== Equus caballus CSF1R (Macrophage colony-stimulating factor 1 receptor) [A0A9L0S2G1] ==

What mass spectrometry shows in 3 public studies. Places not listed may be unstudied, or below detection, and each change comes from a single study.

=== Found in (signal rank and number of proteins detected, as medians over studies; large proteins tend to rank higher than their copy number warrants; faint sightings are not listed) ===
blood serum	rank 8 of 23 (1 study)
common digital extensor tendon	rank 1400 of 3800 (1 study)
superficial digital flexor tendon	rank 1600 of 4600 (1 study)
deep digital flexor tendon	rank 1900 of 3900 (1 study)

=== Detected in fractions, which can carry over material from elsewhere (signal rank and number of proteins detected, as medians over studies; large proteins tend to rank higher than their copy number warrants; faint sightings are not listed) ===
blood plasma, depleted of abundant proteins	rank 180 of 930 (1 study)